17.6 kDa class I heat shock protein 2 (HSP17.6B), Arabidopsis thaliana

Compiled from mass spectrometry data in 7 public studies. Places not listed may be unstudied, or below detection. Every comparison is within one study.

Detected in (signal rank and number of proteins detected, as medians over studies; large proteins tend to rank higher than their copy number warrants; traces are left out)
dry seed  #630 of 2800 (1 study)
seed  #860 of 4400 (2 studies, 420 to 1300)

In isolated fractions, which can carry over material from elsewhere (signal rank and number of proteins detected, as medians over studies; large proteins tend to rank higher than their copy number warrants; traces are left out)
seed, polysomes  #350 of 5300 (1 study)
seed, monosomes  #1200 of 6300 (1 study)

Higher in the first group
high light plus heat vs normal conditions, both sampled at 18:00 — rosette leaves of Arabidopsis thaliana accession Landsberg erecta plants grown under long days, non-aqueous fractionation gradients summed — quantified only in Ler 18:00 high light (n=3)
Cvi-0 vs Col-0, imbibed seeds, polysomal fraction — seeds of Arabidopsis thaliana accession Cvi-0 vs seeds of Arabidopsis thaliana accession Col-0 — 4x (n=3)
gun1-101 clpc1 double mutant (20 days) vs wild type (11 days) — seedlings of Arabidopsis thaliana Col-0 — quantified only in gun1 clpc1 double (n=3)
heat acclimation (37 °C, 4.5 h) vs control 22 °C, wild type — wild-type Arabidopsis thaliana seedlings — 46x (n=3)

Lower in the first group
YFP-AFP2 overexpression vs Col-0 wild type — dry seeds of Arabidopsis thaliana — 3.5x (n=3)
YFP-AFP2 overexpression vs dwa1 dwa2 double mutant, both in dwa1 dwa2 background — dry seeds of Arabidopsis thaliana — 3.3x (n=3)
imbibed (48 h) vs freshly harvested seeds, polysomal fraction — seeds of Arabidopsis thaliana accession Col-0 — 11x (n=3)